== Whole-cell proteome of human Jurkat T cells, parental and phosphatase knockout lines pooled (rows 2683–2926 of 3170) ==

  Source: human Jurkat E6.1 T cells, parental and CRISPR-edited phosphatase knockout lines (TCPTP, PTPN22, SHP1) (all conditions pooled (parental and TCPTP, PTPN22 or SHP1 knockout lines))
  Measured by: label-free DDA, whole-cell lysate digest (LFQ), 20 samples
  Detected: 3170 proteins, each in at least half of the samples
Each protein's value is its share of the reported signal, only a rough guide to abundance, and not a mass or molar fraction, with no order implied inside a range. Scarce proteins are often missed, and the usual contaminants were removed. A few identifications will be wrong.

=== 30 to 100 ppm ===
ABCF3; ABRAXAS2; AKAP17A; APOL2; ARPP19; BABAM1; BRD8; CCDC117; CDC45; CEP97; CHD3; CHMP6; CLPTM1; CMSS1.
CMTR1; CUEDC2; CUL5; DARS2; DDX49; DHX38; DNAAF5; DNAJC10; EP400; ERVK3-1; ESF1; EXOC1; FXR2; GIPC1.
GTF2E1; HSF1; ILVBL; INF2; KIN; L2HGDH; MAP7D1; MRPS9; MTOR; NDUFB1; NDUFS5; NEDD1; NEDD4; OSBPL11.
PAAF1; PALM2AKAP2; PCLAF; PDLIM2; PHAX; PIK3C3; PIP4K2B; PPP1R18; PPWD1; PRIM1; PSMC3IP; PTRHD1; PXN; RCN1.
RNF113A; RNF168; RRP8; RSL24D1; SAR1B; SEC16A; SFSWAP; SLBP; SLK; SPIN1; SYNE2; TBC1D5; TRIAP1; TSSC4.
URB2; USP24; UTP3; VMP1; WAC; YEATS4; YTHDC1; ZNF22; ZNF428.

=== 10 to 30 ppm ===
ABCC1; ALDH4A1; ALG1; ANKHD1; ANKRD54; ARID2; ARIH1; ATG7; ATPAF2; ATXN7L3B; BAG3; BAZ1A; BLM; BLVRB; BNIP2/ATCAY; C11orf54; C8orf33; CARMIL2; CD2; CD226; CDC123; CDC16; CDC23; CDCA7L; CHD1L; CHD8/CHD6/CHD7; CHEK2; CHTF18; CHUK; CIT.
COQ9; CSNK1E; CTNNA1; DDX55; DHX29; DNAJC5; DOCK10; DYNC1LI2; ECSIT; ELOA; ELP3; EXOC5; EXOC8; EXOSC8; FAM169A; FAM91A1; FAR1; FBXO7; FLOT1; GATAD2B; GIMAP6; GPATCH8; GRK6; GTF2E2; GYS1; HAUS6; HECTD1; HERC4; HIF1AN; HMCES.
INTS4; INTS9; IVD; KIF22; KIFC1; KLHDC4; LANCL2; MAD1L1; MAPK3; MED1; METTL16; METTL5; MLKL; MNAT1; MPG; MRPL14; MRPS26; NBAS; NCBP3; NDUFA12; NDUFA7; NDUFB5; NELFCD; NGDN; NR2C2AP; NVL; ORC2; ORC3; P3H1; PAK1.
PANK2/PANK3; PATL1; PDPR; PEPD; PHF14; PHIP; PI4K2A; PIK3R1; PIKFYVE; PIPSL; PMS2; POLA2; POLR1A; POLR1G; PPP6R2; PRCP; PRMT7; PSMF1; PSPH; PTK2B; PTPN23; RBM19; RBMX2; REXO4; RFX1; RHOT1; RIGI; RIOK2; RNF214; RNF7.
ROCK2; RPF2; RPS6KA1; RSU1; SAMD9; SCML2; SEC24A; SEC24B; SIX6; SLAIN2; SLC12A7; SLC35A4; SLC35E1; SMG6; SMPD4; SNX12; SPAG5; SPAG9; STAT5B/STAT5A; STK10; STK38; SUN2; SWAP70; TAB1; TACC1; TBK1; TMED8; TMX3; TOE1; TRAPPC1.
TRMT2A; UAP1; USP19; USP48; VKORC1L1; VPS11; VPS33B; VPS45; WASHC2A; WASHC4; WASHC5; WNK1; YJU2; ZC3H7B; ZCCHC3.